PC P-18:0_18:2

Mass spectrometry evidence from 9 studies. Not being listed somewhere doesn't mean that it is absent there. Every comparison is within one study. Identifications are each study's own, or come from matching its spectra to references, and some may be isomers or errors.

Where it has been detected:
- blood plasma (Mus musculus): 3 studies
- subcutaneous adipose tissue (Homo sapiens): 1 study
- visceral adipose tissue (Homo sapiens): 1 study
- blood plasma (Homo sapiens): 1 study
- HT-1080 cells (Homo sapiens): 1 study
- heart (Mus musculus): 1 study
- ear skin (Mus musculus): 1 study
- heart ventricle (Mus musculus): 1 study

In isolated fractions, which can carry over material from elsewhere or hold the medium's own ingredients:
- skeletal muscle, mitochondria (Homo sapiens): 1 study
- kidney cortex, mitochondria (Rattus norvegicus): 1 study

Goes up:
- alkylglycerol diet vs standard chow, in dilated cardiomyopathy, in blood plasma of 26-week-old female mice: 3.5× (n=7)
- alkylglycerol diet vs standard chow, in non-transgenic mice, in blood plasma of 26-week-old female mice: 3.1× (n=11)
- alkylglycerol diet vs standard chow, in dilated cardiomyopathy, in blood plasma of 26-week-old male mice: 4.3× (n=8)
- Spade vs wild type at 10 weeks, in ear skin of mice at 10 weeks of age: 3.5× (n=3)
- dilated cardiomyopathy vs non-transgenic, both on standard chow, in ventricles of 26-week-old female mice: 1.6× (n=8)
- alkylglycerol diet vs standard chow, in non-transgenic mice, in ventricles of 26-week-old female mice: 2.3× (n=11)
- alkylglycerol diet vs standard chow, in dilated cardiomyopathy, in ventricles of 26-week-old male mice: 1.9× (n=8)
- alkylglycerol diet vs standard chow, in non-transgenic mice, in ventricles of 26-week-old male mice: 2.2× (n=7)

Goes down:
- streptozotocin-induced diabetes (16 weeks) vs non-diabetic vehicle, in blood plasma of adult male FVB/NJ mice: 1.7× (n=6)